## Sus scrofa isoleucine--tRNA ligase, cytoplasmic isoform X1 (XP_020942644.1)

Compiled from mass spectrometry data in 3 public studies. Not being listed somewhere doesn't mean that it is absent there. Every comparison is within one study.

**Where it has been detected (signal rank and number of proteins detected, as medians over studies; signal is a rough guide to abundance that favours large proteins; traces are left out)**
* muscle satellite cells: rank 670 of 2700 (1 study)
* skeletal muscle: rank 790 of 1400 (1 study)
* skeletal muscle (thigh): rank 1100 of 1700 (1 study)
* skeletal muscle (upper arm): rank 1000 of 1600 (1 study)